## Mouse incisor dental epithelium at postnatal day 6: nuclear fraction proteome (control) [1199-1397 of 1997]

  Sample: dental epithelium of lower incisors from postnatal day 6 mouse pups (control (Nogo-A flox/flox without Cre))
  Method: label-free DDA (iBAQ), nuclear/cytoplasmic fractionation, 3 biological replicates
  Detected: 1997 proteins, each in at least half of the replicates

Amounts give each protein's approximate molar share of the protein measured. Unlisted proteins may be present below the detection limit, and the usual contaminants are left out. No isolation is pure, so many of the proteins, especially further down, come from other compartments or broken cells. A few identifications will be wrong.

  Slc20a2 (Sodium-dependent phosphate transporter 2): 25 ppm, annotated in: cell membrane and apical cell membrane
  Dnajb1 (DnaJ homolog subfamily B member 1): 25 ppm, annotated in: cytoplasm and nucleus
  Ddb1 (DNA damage-binding protein 1): 25 ppm, annotated in: cytoplasm and nucleus
  Pmpcb (Mitochondrial-processing peptidase subunit beta): 25 ppm, annotated in: mitochondrion
  Acadl (Long-chain specific acyl-CoA dehydrogenase, mitochondrial): 25 ppm, annotated in: mitochondrion
  Prnp (Major prion protein): 25 ppm, annotated in: cell membrane and Golgi
  Palld (Palladin): 25 ppm, annotated in: cytoplasm and cytoskeleton
  Gna11 (Guanine nucleotide-binding protein subunit alpha-11): 24 ppm, annotated in: cell membrane and cytoplasm
  Cdh3 (Cadherin-3): 24 ppm, annotated in: cell membrane
  Cpsf6 (Cleavage and polyadenylation specificity factor subunit 6): 24 ppm, annotated in: nucleus and nucleoplasm
  Ap2m1 (AP-2 complex subunit mu): 24 ppm, annotated in: cell membrane and membrane
  Nectin4 (Nectin-4): 24 ppm, annotated in: cell membrane and cell junction
  Znf830 (Zinc finger protein 830): 24 ppm, detected in 2 of 3, annotated in: nucleus and chromosome
  Ceacam1/Ceacam2 (Cell adhesion molecule CEACAM1): 24 ppm, annotated in: cell membrane and lateral cell membrane
  Snx6 (Sorting nexin-6): 24 ppm, annotated in: early endosome membrane and cytoplasmic vesicle
  Msrb3 (Methionine-R-sulfoxide reductase B3, mitochondrial): 24 ppm, annotated in: endoplasmic reticulum
  Yipf3 (Protein YIPF3): 24 ppm, annotated in: cell membrane and Golgi
  Pex14 (Peroxisomal membrane protein PEX14): 24 ppm, annotated in: peroxisome
  Comt (Catechol O-methyltransferase): 23 ppm, annotated in: cytoplasm and cell membrane
  Shmt2 (Serine hydroxymethyltransferase, mitochondrial): 23 ppm, annotated in: mitochondrion and cytoplasm
  Rbm17 (Splicing factor 45): 23 ppm, annotated in: nucleus
  Tgoln1/Tgoln2 (Trans-Golgi network integral membrane protein 1): 23 ppm, annotated in: cell membrane and Golgi
  Rpl13a (Large ribosomal subunit protein uL13): 23 ppm, annotated in: cytoplasm
  Atl3 (Atlastin-3): 23 ppm, annotated in: endoplasmic reticulum
  Aldh4a1 (Delta-1-pyrroline-5-carboxylate dehydrogenase, mitochondrial): 23 ppm, annotated in: mitochondrion
  Vsnl1 (Visinin-like protein 1): 23 ppm, detected in 2 of 3
  Atp5pb (ATP synthase peripheral stalk subunit b, mitochondrial): 23 ppm, annotated in: mitochondrion
  Usp14 (Ubiquitin carboxyl-terminal hydrolase 14): 23 ppm, annotated in: cytoplasm and cell membrane
  Timm44 (Mitochondrial import inner membrane translocase subunit TIM44): 23 ppm, annotated in: mitochondrion
  Actr3 (Actin-related protein 3): 23 ppm, annotated in: cytoplasm and cytoskeleton
  Hexb (Beta-hexosaminidase subunit beta): 23 ppm, annotated in: lysosome and cytoplasmic vesicle
  Ctnnd1 (Catenin delta-1): 23 ppm, annotated in: cell junction and adherens junction
  Ddx3x/D1Pas1 (ATP-dependent RNA helicase DDX3X): 23 ppm, annotated in: cell membrane and nucleus
  Cyrib (CYFIP-related Rac1 interactor B): 23 ppm, annotated in: membrane and mitochondrion
  Pgghg (Protein-glucosylgalactosylhydroxylysine glucosidase): 23 ppm
  Pld3 (5'-3' exonuclease PLD3): 23 ppm, annotated in: endoplasmic reticulum and lysosome
  Nme1 (Nucleoside diphosphate kinase A): 23 ppm, annotated in: cytoplasm and nucleus
  Fmod (Fibromodulin): 23 ppm, annotated in: secreted and extracellular space
  Psmc5 (26S proteasome regulatory subunit 8): 23 ppm, annotated in: cytoplasm and nucleus
  Rhob (Rho-related GTP-binding protein RhoB): 22 ppm, annotated in: late endosome membrane and cell membrane
  Ngp (Neutrophilic granule protein): 22 ppm, detected in 2 of 3, annotated in: secreted and cytoplasmic granule
  Gga1 (ADP-ribosylation factor-binding protein GGA1): 22 ppm, annotated in: Golgi and endosome membrane
  Memo1 (Protein MEMO1): 22 ppm
  Rbm8a (RNA-binding protein 8A): 22 ppm, annotated in: nucleus and cytoplasm
  Nfya (Nuclear transcription factor Y subunit alpha): 22 ppm, detected in 2 of 3, annotated in: nucleus
  Bcap31 (B-cell receptor-associated protein 31): 22 ppm, annotated in: endoplasmic reticulum
  Srrm1 (Serine/arginine repetitive matrix protein 1): 22 ppm, annotated in: nucleus
  Gpx7 (Glutathione peroxidase 7): 22 ppm, annotated in: secreted
  Rcsd1 (CapZ-interacting protein): 22 ppm, detected in 2 of 3
  Plbd2 (Putative phospholipase B-like 2): 22 ppm, detected in 2 of 3, annotated in: lysosome
  Ndrg1 (Protein NDRG1): 22 ppm, annotated in: cytoplasm and cytosol
  Septin2 (Septin-2): 21 ppm, annotated in: cytoplasm and cytoskeleton
  Itga1 (Integrin alpha-1): 21 ppm, annotated in: membrane
  Ndufs7 (NADH dehydrogenase [ubiquinone] iron-sulfur protein 7, mitochondrial): 21 ppm, annotated in: mitochondrion
  Lad1 (Ladinin-1): 21 ppm, annotated in: secreted and extracellular space
  Hsph1 (Heat shock protein 105 kDa): 21 ppm, annotated in: cytoplasm and nucleus
  Ubqln1 (Ubiquilin-1): 21 ppm, annotated in: nucleus and cytoplasm
  Snd1 (Staphylococcal nuclease domain-containing protein 1): 21 ppm, annotated in: cytoplasm and nucleus
  Hspg2 (Basement membrane-specific heparan sulfate proteoglycan core protein): 21 ppm, annotated in: secreted and extracellular space
  Cd34 (Hematopoietic progenitor cell antigen CD34): 21 ppm, annotated in: membrane
  Tagln (Transgelin): 21 ppm, annotated in: cytoplasm
  Hpx (Hemopexin): 21 ppm, annotated in: secreted
  Atic (Bifunctional purine biosynthesis protein ATIC): 21 ppm, annotated in: cytoplasm and cytosol
  Entpd2 (Ectonucleoside triphosphate diphosphohydrolase 2): 21 ppm, annotated in: cell membrane
  Mbp (Myelin basic protein): 21 ppm, detected in 2 of 3, annotated in: myelin membrane and cytoplasm
  Igf2r (Cation-independent mannose-6-phosphate receptor): 21 ppm, annotated in: Golgi and endosome membrane
  Ap1b1 (AP-1 complex subunit beta-1): 21 ppm, annotated in: cytoplasmic vesicle and clathrin-coated vesicle membrane
  Tcerg1 (Transcription elongation regulator 1): 21 ppm, annotated in: nucleus
  Nfu1 (NFU1 iron-sulfur cluster scaffold homolog, mitochondrial): 21 ppm, annotated in: mitochondrion and cytoplasm
  Rab8a (Ras-related protein Rab-8A): 20 ppm, annotated in: cell membrane and Golgi
  Tuba4a (Tubulin alpha-4A chain): 20 ppm, detected in 2 of 3, annotated in: cytoplasm and cytoskeleton
  Rbmx (RNA-binding motif protein, X chromosome): 20 ppm, annotated in: nucleus
  Tm9sf4 (Transmembrane 9 superfamily member 4): 20 ppm, annotated in: membrane and Golgi
  Hdac2 (Histone deacetylase 2): 20 ppm, annotated in: nucleus and cytoplasm
  Ogfr (Opioid growth factor receptor): 20 ppm, annotated in: cytoplasm and nucleus
  Eif2s1 (Eukaryotic translation initiation factor 2 subunit 1): 20 ppm, annotated in: cytoplasm and stress granule
  Supt5h (Transcription elongation factor SPT5): 20 ppm, annotated in: nucleus
  Pqbp1 (Polyglutamine-binding protein 1): 20 ppm, annotated in: nucleus and cytoplasmic granule
  Atp6v1h (V-type proton ATPase subunit H): 20 ppm, detected in 2 of 3, annotated in: cytoplasmic vesicle and clathrin-coated vesicle membrane
  Lmnb2 (Lamin-B2): 20 ppm, annotated in: nucleus
  Nid2 (Nidogen-2): 20 ppm, annotated in: secreted and extracellular space
  Tppp3 (Tubulin polymerization-promoting protein family member 3): 20 ppm, detected in 2 of 3, annotated in: cytoplasm and cytoskeleton
  Glyr1 (Cytokine-like nuclear factor N-PAC): 20 ppm, annotated in: nucleus and chromosome
  Tsn (Translin): 20 ppm, annotated in: cytoplasm and nucleus
  Ppp1r18 (Phostensin): 20 ppm, annotated in: cytoplasm and cytoskeleton
  Cox6c (Cytochrome c oxidase subunit 6C): 19 ppm, detected in 2 of 3, annotated in: mitochondrion
  Snrpa (U1 small nuclear ribonucleoprotein A): 19 ppm, annotated in: nucleus
  Psmc4 (26S proteasome regulatory subunit 6B): 19 ppm, detected in 2 of 3, annotated in: cytoplasm and nucleus
  Rack1 (Small ribosomal subunit protein RACK1): 19 ppm, annotated in: cell membrane and cytoplasm
  Mta1 (Metastasis-associated protein MTA1): 19 ppm, annotated in: nucleus and cytoplasm
  Capn2 (Calpain-2 catalytic subunit): 19 ppm, annotated in: cytoplasm and cell membrane
  Urod (Uroporphyrinogen decarboxylase): 19 ppm, annotated in: cytoplasm and cytosol
  Rab25 (Ras-related protein Rab-25): 19 ppm, annotated in: cell membrane and cell projection
  Lyz2 (Lysozyme C-2): 19 ppm, detected in 2 of 3, annotated in: secreted
  Jpt1 (Jupiter microtubule associated homolog 1): 19 ppm, annotated in: nucleus and cytoplasm
  Hibch (3-hydroxyisobutyryl-CoA hydrolase, mitochondrial): 19 ppm, annotated in: mitochondrion
  Gsr (Glutathione reductase, mitochondrial): 19 ppm, annotated in: mitochondrion and cytoplasm
  Pakap (PALM2-AKAP2 fusion protein): 19 ppm, annotated in: apical cell membrane
  Fbln2 (Fibulin-2): 18 ppm, annotated in: secreted and extracellular space
  Hsd17b10 (3-hydroxyacyl-CoA dehydrogenase type-2): 18 ppm, detected in 2 of 3, annotated in: mitochondrion
  Ppp1cc (Serine/threonine-protein phosphatase PP1-gamma catalytic subunit): 18 ppm, annotated in: cytoplasm and nucleus
  Dync1i2 (Cytoplasmic dynein 1 intermediate chain 2): 18 ppm, annotated in: cytoplasm and cytoskeleton
  Glul (Glutamine synthetase): 18 ppm, annotated in: cytoplasm and cytosol
  Arfgap2 (ADP-ribosylation factor GTPase-activating protein 2): 18 ppm, annotated in: cytoplasm and Golgi
  Rab27b (Ras-related protein Rab-27B): 18 ppm, annotated in: membrane and late endosome
  Srsf4 (Serine/arginine-rich splicing factor 4): 18 ppm, annotated in: nucleus
  Eif3b (Eukaryotic translation initiation factor 3 subunit B): 18 ppm, annotated in: cytoplasm and stress granule
  Arg1 (Arginase-1): 18 ppm, detected in 2 of 3, annotated in: cytoplasm and cytoplasmic granule
  Fip1l1 (Pre-mRNA 3'-end-processing factor FIP1): 18 ppm, detected in 2 of 3, annotated in: nucleus
  Chmp2b (Charged multivesicular body protein 2b): 18 ppm, annotated in: cytoplasm and cytosol
  Cyc1 (Cytochrome c1, heme protein, mitochondrial): 18 ppm, annotated in: mitochondrion
  Slc35f6 (Solute carrier family 35 member F6): 18 ppm, annotated in: mitochondrion and lysosome
  Pbxip1 (Pre-B-cell leukemia transcription factor-interacting protein 1): 18 ppm, annotated in: cytoplasm and cytoskeleton
  Ubqln4 (Ubiquilin-4): 18 ppm, annotated in: nucleus and cytoplasm
  Plpbp (Pyridoxal phosphate homeostasis protein): 18 ppm
  Hprt1 (Hypoxanthine-guanine phosphoribosyltransferase): 18 ppm, annotated in: cytoplasm
  Asph (Aspartyl/asparaginyl beta-hydroxylase): 18 ppm, annotated in: endoplasmic reticulum and sarcoplasmic reticulum membrane
  Rabl6 (Rab-like protein 6): 18 ppm, annotated in: nucleus and cytoplasm
  Dsg2 (Desmoglein-2): 18 ppm, annotated in: cell membrane and cell junction
  Plaur (Urokinase plasminogen activator surface receptor): 18 ppm, annotated in: cell membrane and secreted
  Ndufab1 (Acyl carrier protein, mitochondrial): 18 ppm, annotated in: mitochondrion
  Cops5 (COP9 signalosome complex subunit 5): 18 ppm, annotated in: cytoplasm and cytosol
  Bles03 (UPF0696 protein C11orf68 homolog): 17 ppm
  Ntan1 (Protein N-terminal asparagine amidohydrolase): 17 ppm, annotated in: cytoplasm
  Anxa11 (Annexin A11): 17 ppm, annotated in: cytoplasm and melanosome
  Hebp2 (Heme-binding protein 2): 17 ppm, annotated in: cytoplasm and mitochondrion
  Nceh1 (Neutral cholesterol ester hydrolase 1): 17 ppm, detected in 2 of 3, annotated in: cell membrane and microsome
  Iah1 (Isoamyl acetate-hydrolyzing esterase 1 homolog): 17 ppm
  Os9 (Protein OS-9): 17 ppm, annotated in: endoplasmic reticulum
  Rab3d (Ras-related protein Rab-3D): 17 ppm, annotated in: cell membrane
  Psmc2 (26S proteasome regulatory subunit 7): 17 ppm, annotated in: cytoplasm
  Hexa (Beta-hexosaminidase subunit alpha): 17 ppm, annotated in: lysosome
  Hdgfl3 (Hepatoma-derived growth factor-related protein 3): 17 ppm, detected in 2 of 3, annotated in: nucleus
  Ipo5 (Importin-5): 17 ppm, annotated in: cytoplasm and nucleus
  Phb2 (Prohibitin-2): 17 ppm, annotated in: mitochondrion and cytoplasm
  Pmpca (Mitochondrial-processing peptidase subunit alpha): 17 ppm, annotated in: mitochondrion
  Pawr (PRKC apoptosis WT1 regulator protein): 17 ppm, annotated in: cytoplasm and nucleus
  Cadm1 (Cell adhesion molecule 1): 17 ppm, annotated in: cell membrane and synaptic cell membrane
  Man2b1 (Lysosomal alpha-mannosidase): 17 ppm, annotated in: lysosome
  Cadm3 (Cell adhesion molecule 3): 17 ppm, annotated in: cell membrane and cell junction
  Adss2 (Adenylosuccinate synthetase isozyme 2): 17 ppm, detected in 2 of 3, annotated in: cytoplasm and mitochondrion
  Cct3 (T-complex protein 1 subunit gamma): 17 ppm, annotated in: cytoplasm
  Col3a1 (Collagen alpha-1(III) chain): 17 ppm, annotated in: secreted and extracellular space
  Efemp2 (EGF-containing fibulin-like extracellular matrix protein 2): 17 ppm, annotated in: secreted and extracellular space
  Tp53bp1 (TP53-binding protein 1): 17 ppm, annotated in: nucleus and chromosome
  Icam2 (Intercellular adhesion molecule 2): 17 ppm, annotated in: membrane and cell projection
  Strn (Striatin): 16 ppm, annotated in: cytoplasm and membrane
  Stom (Stomatin): 16 ppm, annotated in: cell membrane and cytoplasm
  Naaa (N-acylethanolamine-hydrolyzing acid amidase): 16 ppm, annotated in: lysosome and membrane
  Sp3 (Transcription factor Sp3): 16 ppm, annotated in: nucleus and pml body
  Enpep (Glutamyl aminopeptidase): 16 ppm, annotated in: cell membrane
  Golga3 (Golgin subfamily A member 3): 16 ppm, annotated in: cytoplasm and Golgi
  Ggh (Gamma-glutamyl hydrolase): 16 ppm, detected in 2 of 3, annotated in: secreted and extracellular space
  Sirpa (Tyrosine-protein phosphatase non-receptor type substrate 1): 16 ppm, annotated in: membrane
  Tsnax (Translin-associated protein X): 16 ppm, annotated in: cytoplasm and perinuclear region
  Ttyh3 (Protein tweety homolog 3): 16 ppm, annotated in: cell membrane
  Hdlbp (Vigilin): 16 ppm, annotated in: cytoplasm and nucleus
  Eif3f (Eukaryotic translation initiation factor 3 subunit F): 16 ppm, annotated in: cytoplasm
  Selenof (Selenoprotein F): 16 ppm, detected in 2 of 3, annotated in: endoplasmic reticulum
  Sparcl1 (SPARC-like protein 1): 16 ppm, annotated in: secreted and extracellular space
  Nap1l4 (Nucleosome assembly protein 1-like 4): 16 ppm, detected in 2 of 3, annotated in: nucleus and cytoplasm
  Eci1 (Enoyl-CoA delta isomerase 1, mitochondrial): 16 ppm, annotated in: mitochondrion
  Map7 (Ensconsin): 16 ppm, annotated in: cytoplasm and perinuclear region
  Arhgap1 (Rho GTPase-activating protein 1): 16 ppm, annotated in: cytoplasm
  Dctn2 (Dynactin subunit 2): 16 ppm, annotated in: cytoplasm and cytoskeleton
  Rp2 (Protein XRP2): 16 ppm, annotated in: cell membrane and cell projection
  Pum1 (Pumilio homolog 1): 15 ppm, annotated in: cytoplasm and p-body
  Ahctf1 (Protein ELYS): 15 ppm, annotated in: chromosome and centromere
  Tmem109 (Voltage-gated monoatomic cation channel TMEM109): 15 ppm, annotated in: nucleus and endoplasmic reticulum
  Apex1 (DNA repair nuclease/redox regulator APEX1): 15 ppm, annotated in: nucleus and nucleolus
  Ech1 (Delta(3,5)-Delta(2,4)-dienoyl-CoA isomerase, mitochondrial): 15 ppm, annotated in: mitochondrion and peroxisome
  RTRAF (RNA transcription, translation and transport factor protein): 15 ppm, annotated in: nucleus and cytoplasm
  Kcnk1 (Potassium channel subfamily K member 1): 15 ppm, detected in 2 of 3, annotated in: cell membrane and recycling endosome
  Aifm1 (Apoptosis-inducing factor 1, mitochondrial): 15 ppm, annotated in: mitochondrion and cytoplasm
  Hsd17b4 (Peroxisomal multifunctional enzyme type 2): 15 ppm, annotated in: peroxisome
  Pts (6-pyruvoyl tetrahydrobiopterin synthase): 15 ppm
  Poglut3 (Protein O-glucosyltransferase 3): 15 ppm, detected in 2 of 3, annotated in: endoplasmic reticulum
  Omd (Osteomodulin): 15 ppm, annotated in: secreted and extracellular space
  Nagpa (N-acetylglucosamine-1-phosphodiester alpha-N-acetylglucosaminidase): 15 ppm, annotated in: Golgi
  Pgm2 (Phosphopentomutase): 15 ppm, annotated in: cytoplasm and cytosol
  Gnas (Guanine nucleotide-binding protein G(s) subunit alpha isoforms short): 15 ppm, annotated in: cell membrane
  Cct2 (T-complex protein 1 subunit beta): 15 ppm, annotated in: cytoplasm
  Cldn10 (Claudin-10): 15 ppm, detected in 2 of 3, annotated in: cell junction and tight junction
  Lnpep (Leucyl-cystinyl aminopeptidase): 15 ppm, annotated in: cell membrane and endomembrane system
  Aprt (Adenine phosphoribosyltransferase): 15 ppm, annotated in: cytoplasm
  Nectin1 (Nectin-1): 15 ppm, detected in 2 of 3, annotated in: cell membrane and cell junction
  Stx4 (Syntaxin-4): 15 ppm, annotated in: cell membrane and cell projection
  Lcn2 (Neutrophil gelatinase-associated lipocalin): 14 ppm, detected in 2 of 3, annotated in: secreted and cytoplasmic granule lumen
  Cct5 (T-complex protein 1 subunit epsilon): 14 ppm, annotated in: cytoplasm and cytoskeleton
  Lrpprc (Leucine-rich PPR motif-containing protein, mitochondrial): 14 ppm, annotated in: mitochondrion and nucleus
  Etfdh (Electron transfer flavoprotein-ubiquinone oxidoreductase, mitochondrial): 14 ppm, annotated in: mitochondrion
  FAM120A (Constitutive coactivator of PPAR-gamma-like protein 1): 14 ppm, annotated in: cytoplasm and cell membrane
  Psmc1 (26S proteasome regulatory subunit 4): 14 ppm, annotated in: cytoplasm and nucleus
  Pak2 (Serine/threonine-protein kinase PAK 2): 14 ppm, annotated in: cytoplasm and nucleus
  Tomm40 (Mitochondrial import receptor subunit TOM40 homolog): 14 ppm, annotated in: mitochondrion
  Epb41 (Protein 4.1): 14 ppm, annotated in: nucleus and cytoplasm
  Itfg1 (T-cell immunomodulatory protein): 14 ppm, annotated in: secreted and membrane
  Cops6 (COP9 signalosome complex subunit 6): 14 ppm, detected in 2 of 3, annotated in: cytoplasm and nucleus
  Acp4 (Testicular acid phosphatase): 14 ppm, annotated in: membrane